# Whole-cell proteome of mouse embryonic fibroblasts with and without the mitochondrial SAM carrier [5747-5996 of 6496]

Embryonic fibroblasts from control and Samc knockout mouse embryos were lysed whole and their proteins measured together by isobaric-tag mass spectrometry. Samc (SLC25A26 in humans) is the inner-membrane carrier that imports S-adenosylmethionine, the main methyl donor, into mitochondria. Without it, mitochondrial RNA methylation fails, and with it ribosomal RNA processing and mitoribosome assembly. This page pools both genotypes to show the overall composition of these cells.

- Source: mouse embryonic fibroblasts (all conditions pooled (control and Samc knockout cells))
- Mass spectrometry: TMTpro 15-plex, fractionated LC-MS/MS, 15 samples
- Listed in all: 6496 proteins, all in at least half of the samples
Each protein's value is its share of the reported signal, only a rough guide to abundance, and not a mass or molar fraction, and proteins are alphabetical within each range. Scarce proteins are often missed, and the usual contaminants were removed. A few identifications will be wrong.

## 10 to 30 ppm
Abhd17b (Alpha/beta hydrolase domain-containing protein 17B); Abi2 (Abl interactor 2); Abitram (Protein Abitram); Acad10 (Acyl-CoA dehydrogenase family member 10); Acot1 (Acyl-coenzyme A thioesterase 1); Acss2 (Acetyl-coenzyme A synthetase, cytoplasmic); Actr5 (Actin-related protein 5); Adamtsl3 (ADAMTS-like 3); Aifm2 (Ferroptosis suppressor protein 1); Ak6 (Adenylate kinase isoenzyme 6); Alkbh8 (tRNA (carboxymethyluridine(34)-5-O)-methyltransferase ALKBH8); Ankib1 (Ankyrin repeat and IBR domain-containing protein 1); Ankrd27 (Ankyrin repeat domain-containing protein 27); Ankrd46 (Ankyrin repeat domain-containing protein 46); Ankrd50 (Ankyrin repeat domain 50); Antxr1 (Anthrax toxin receptor 1); Ap1ar (AP1AR); Ap3s2 (AP-3 complex subunit sigma-2); Asf1a (Histone chaperone ASF1A); Atad2b (ATPase family, AAA domain-containing 2B); Atg13 (Autophagy-related protein 13); Atg9a (Autophagy-related protein 9A); Atp11c (Phospholipid-transporting ATPase 11C); Atp7a (Copper-transporting ATPase 1); Bbln (Bublin coiled-coil protein); Bckdhb (2-oxoisovalerate dehydrogenase subunit beta, mitochondrial); Bcl2l1 (Bcl-2-like protein 1); Birc5 (Baculoviral IAP repeat-containing protein 5); Bphl (Serine hydrolase BPHL).
Brip1 (Fanconi anemia group J protein homolog); Cacfd1 (Calcium channel flower homolog); Cbll1 (E3 ubiquitin-protein ligase Hakai); Ccdc91 (Coiled-coil domain-containing protein 91); Ccm2 (Cerebral cavernous malformations protein 2 homolog); Cdca2 (Cell division cycle-associated protein 2); Cdkn1b (Cyclin-dependent kinase inhibitor 1B); Cdkn2b (Cyclin-dependent kinase 4 inhibitor B); Cemip2 (Cell surface hyaluronidase); Cenpi (Centromere protein I); Cenpo (Centromere protein O); Cenpt (Centromere protein T); Cep162 (Centrosomal protein of 162 kDa); Cep97 (Centrosomal protein of 97 kDa); Chpf (Chondroitin sulfate synthase 2); Cinp (Cyclin-dependent kinase 2-interacting protein); Cmip (C-Maf-inducing protein); Cnot8 (CCR4-NOT transcription complex subunit 8); Cntln (Centlein); Cntnap1 (Contactin-associated protein 1); Coq8b (Atypical kinase COQ8B, mitochondrial); Cox16 (Cytochrome c oxidase assembly protein COX16 homolog, mitochondrial); Cramp1 (Protein cramped-like); Ctnnal1 (Alpha-catulin); Cyb5r4 (Cytochrome b5 reductase 4); Cyba (Cytochrome b-245 light chain); Dcp2 (m7GpppN-mRNA hydrolase); Ddx55 (ATP-dependent RNA helicase DDX55); Def6 (Differentially expressed in FDCP 6).
Dennd6a (Protein DENND6A); Depdc7 (DEP domain-containing protein 7); Dffa (DNA fragmentation factor subunit alpha); Dgcr6 (Protein DGCR6); Dgke (Diacylglycerol kinase epsilon); Dhrs13 (Dehydrogenase/reductase SDR family member 13); Dlc1 (Rho GTPase-activating protein 7); Dnajc15 (DnaJ homolog subfamily C member 15); Dpy30 (Protein dpy-30 homolog); Dtnb/Dtna (Dystrobrevin beta); Dxo (Decapping and exoribonuclease protein); Efcab14 (EF-hand calcium-binding domain-containing protein 14); Efnb1 (Ephrin-B1); Emsy (BRCA2-interacting transcriptional repressor EMSY); Epc1 (Enhancer of polycomb homolog 1); Erfe (Erythroferrone); Evc2 (Limbin); Exoc6 (Exocyst complex component 6); Extl3 (Exostosin-like 3); Fam117b (Protein FAM117B); Fam168a (Protein FAM168A); Fam20b (Glycosaminoglycan xylosylkinase); Fastkd5 (FAST kinase domain-containing protein 5, mitochondrial); Fbh1 (F-box DNA helicase 1); Fbxl15 (F-box/LRR-repeat protein 15); Fbxl20 (F-box/LRR-repeat protein 20); Fbxw11/Btrc (F-box/WD repeat-containing protein 11); Fem1b (Protein fem-1 homolog B); Fgd1 (FYVE, RhoGEF and PH domain-containing protein 1).
Fgfr1op2 (FGFR1 oncogene partner 2 homolog); Fig4 (Polyphosphoinositide phosphatase); Fiz1 (Flt3-interacting zinc finger protein 1); Fuca1 (Tissue alpha-L-fucosidase); Fut8 (Alpha-(1,6)-fucosyltransferase); Gab1 (GRB2-associated-binding protein 1); Gask1b (Golgi-associated kinase 1B); Gbp7 (Guanylate-binding protein 7); Gdap2 (Ganglioside-induced differentiation-associated protein 2); Gemin2 (Gem-associated protein 2); Ggh (Gamma-glutamyl hydrolase); Glrx2 (Glutaredoxin-2, mitochondrial); Gmeb2 (Glucocorticoid modulatory element-binding protein 2); Golt1b (Vesicle transport protein GOT1B); Gsta4 (Glutathione S-transferase A4); Gtf2h5 (General transcription factor IIH subunit 5); Hoxa10 (Homeobox protein Hox-A10); Hspa12b (Heat shock 70 kDa protein 12B); Htatip2 (Protein HTATIP2); Hus1 (Checkpoint protein HUS1); Ifi30 (Gamma-interferon-inducible lysosomal thiol reductase); Ift56 (Intraflagellar transport protein 56); Ift80 (Intraflagellar transport protein 80 homolog); Inip (SOSS complex subunit C); Ino80c (INO80 complex subunit C); Inpp5f (Phosphatidylinositide phosphatase SAC2); Inpp5k (Inositol polyphosphate 5-phosphatase K); Itm2c (Integral membrane protein 2C); Itpr1 (Inositol 1,4,5-trisphosphate-gated calcium channel ITPR1).
Itprip (Inositol 1,4,5-trisphosphate receptor-interacting protein); Kansl1 (KAT8 regulatory NSL complex subunit 1); Kat6a (Histone acetyltransferase KAT6A); Kcnab2/Kcnab1 (Voltage-gated potassium channel subunit beta-2); Kdm5b (Lysine-specific demethylase 5B); Kdm8 (Bifunctional peptidase and arginyl-hydroxylase JMJD5); Klf3 (Krueppel-like factor 3); Kmt2b (Histone-lysine N-methyltransferase 2B); Kyat3 (Kynurenine--oxoglutarate transaminase 3); Lims2 (LIM and senescent cell antigen-like-containing domain protein 2); Lin37 (Protein lin-37 homolog); Lin54 (Protein lin-54 homolog); Lpin2 (Phosphatidate phosphatase LPIN2); Lrrc1 (Leucine-rich repeat-containing protein 1); Lurap1l (Leucine rich adaptor protein 1-like); Lztr1 (Leucine-zipper-like transcriptional regulator 1); Mad2l1bp (MAD2L1-binding protein); Malt1 (Mucosa-associated lymphoid tissue lymphoma translocation protein 1 homolog); Map9 (Microtubule-associated protein 9); Med21 (Mediator of RNA polymerase II transcription subunit 21); Mfn2 (Mitofusin-2); Mgp (Matrix Gla protein); Mier1 (Mesoderm induction early response protein 1); Mrgbp (MRG/MORF4L-binding protein); Mrpl18 (Large ribosomal subunit protein uL18m); Mrpl23 (Large ribosomal subunit protein uL23m); Msl1 (Male-specific lethal 1 homolog); Mtg1 (Mitochondrial ribosome-associated GTPase 1); Mtif2 (Translation initiation factor IF-2, mitochondrial).
Mtmr14 (Phosphatidylinositol-3,5-bisphosphate 3-phosphatase MTMR14); Nadk2 (NAD kinase 2, mitochondrial); Nav2 (Neuron navigator 2); Nkapd1 (NKAP domain-containing 1); Nr2c1 (Nuclear receptor subfamily 2 group C member 1); Nudt16 (U8 snoRNA-decapping enzyme); Nudt19 (Acyl-coenzyme A diphosphatase NUDT19); Oas1a (2'-5'-oligoadenylate synthase 1A); Ociad2 (OCIA domain-containing protein 2); Odf2 (Outer dense fiber protein 2); Otub2 (Ubiquitin thioesterase OTUB2); Oxnad1 (Oxidoreductase NAD-binding domain-containing protein 1); Oxsm (3-oxoacyl-[acyl-carrier-protein] synthase, mitochondrial); Pafah2 (Platelet-activating factor acetylhydrolase 2, cytoplasmic); Pask (PAS domain-containing serine/threonine-protein kinase); Paxip1 (PAX-interacting protein 1); Phlpp2 (PH domain leucine-rich repeat-containing protein phosphatase 2); Pitpnc1 (Cytoplasmic phosphatidylinositol transfer protein 1); Pkmyt1 (Membrane-associated tyrosine- and threonine-specific cdc2-inhibitory kinase); Plekha2 (Pleckstrin homology domain-containing family A member 2); Polk (DNA polymerase kappa); Ppp2r5b (Serine/threonine-protein phosphatase 2A 56 kDa regulatory subunit beta isoform); Prkab2 (5'-AMP-activated protein kinase subunit beta-2); Prmt6 (Protein arginine N-methyltransferase 6); Ptprm (Receptor-type tyrosine-protein phosphatase mu); Pwwp2a (PWWP domain-containing protein 2A); Q99KU6 (Bombesin receptor-activated protein C6orf89 homolog); Q9CQ90 (Uncharacterized protein C9orf85 homolog); Q9CRC3 (UPF0235 protein C15orf40 homolog).
R3hcc1l (Coiled-coil domain-containing protein R3HCC1L); Rab11fip2 (Rab11 family-interacting protein 2); Rab27b (Ras-related protein Rab-27B); Rab43 (Ras-related protein Rab-43); Rabif (Guanine nucleotide exchange factor MSS4); Ranbp6 (Ran-binding protein 6); Rell1 (RELT-like protein 1); Rgl3 (Ral guanine nucleotide dissociation stimulator-like 3); Ric8b (Chaperone Ric-8B); Rmnd5a (E3 ubiquitin-protein ligase RMND5A); Rnf5 (E3 ubiquitin-protein ligase RNF5); Rnft1 (E3 ubiquitin-protein ligase RNFT1); rp9 (Retinitis pigmentosa 9 protein homolog); Rspry1 (RING finger and SPRY domain-containing protein 1); Rtkn (Rhotekin); Sav1 (Protein salvador homolog 1); Scap (Sterol regulatory element-binding protein cleavage-activating protein); Scrn1 (Secernin-1); Selenot (Thioredoxin reductase-like selenoprotein T); Shtn1 (Shootin-1); Sik2 (Serine/threonine-protein kinase SIK2); Six1 (Homeobox protein SIX1); Slc20a2 (Sodium-dependent phosphate transporter 2); Slc25a17 (Peroxisomal membrane protein PMP34); Slc25a30 (Kidney mitochondrial carrier protein 1); Slc30a4 (Probable proton-coupled zinc antiporter SLC30A4); Slc39a7 (Zinc transporter SLC39A7); Snapc2 (snRNA-activating protein complex subunit 2); Srek1ip1 (Protein SREK1IP1).
Ssbp3 (Single-stranded DNA-binding protein 3); St3gal2 (CMP-N-acetylneuraminate-beta-galactosamide-alpha-2,3-sialyltransferase 2); St6galnac4 (Alpha-N-acetyl-neuraminyl-2,3-beta-galactosyl-1,3-N-acetyl-galactosaminide alpha-2,6-sialyltransferase); Stx16 (Syntaxin-16); Supt7l (STAGA complex 65 subunit gamma); Tada2b (Transcriptional adapter); Tapt1 (Transmembrane anterior posterior transformation protein 1); Tbc1d4 (TBC1 domain family member 4); Tgoln1/Tgoln2 (Trans-Golgi network integral membrane protein 1); Thap12 (52 kDa repressor of the inhibitor of the protein kinase); Timm10b (Mitochondrial import inner membrane translocase subunit Tim10 B); Tlk2 (Serine/threonine-protein kinase tousled-like 2); Tmed8 (Protein TMED8); Tmem237 (Transmembrane protein 237); Tmem259 (Membralin); Tmem41b (Transmembrane protein 41B); Tmem59 (Transmembrane protein 59); Tmem9 (Proton-transporting V-type ATPase complex assembly regulator TMEM9); Tmod2 (Tropomodulin-2); Trafd1 (TRAF-type zinc finger domain-containing protein 1); Trdmt1 (tRNA (cytosine(38)-C(5))-methyltransferase); Trim21 (E3 ubiquitin-protein ligase TRIM21); Trim26 (Tripartite motif-containing protein 26); Tsku (Tsukushi); Ttc9c (Tetratricopeptide repeat protein 9C); Ttyh2 (Protein tweety homolog 2); Tusc1 (Tumor suppressor candidate gene 1 protein homolog); U2af1l4 (Splicing factor U2AF 26 kDa subunit); Ubald1 (UBA-like domain-containing protein 1).
Ulk3 (Serine/threonine-protein kinase ULK3); Uros (Uroporphyrinogen-III synthase); Usp11 (Ubiquitin carboxyl-terminal hydrolase 11); Usp30 (Ubiquitin carboxyl-terminal hydrolase 30); Usp32 (Ubiquitin carboxyl-terminal hydrolase 32); Usp33 (Ubiquitin carboxyl-terminal hydrolase 33); Wasf1/Wasf3 (Actin-binding protein WASF1); Wdr73 (Integrator complex assembly factor WDR73); Wdr90 (WD repeat-containing protein 90); Zbtb14 (Zinc finger and BTB domain-containing protein 14); Zcchc24 (Zinc finger CCHC domain-containing protein 24); Zfand2b (AN1-type zinc finger protein 2B); Zfp617 (Zfp617 protein); Zfp948 (Zinc finger protein 948); Znf24 (Zinc finger protein 24); Znf318 (Zinc finger protein 318); Znf592 (Zinc finger protein 592); Znf800 (Zinc finger protein 800).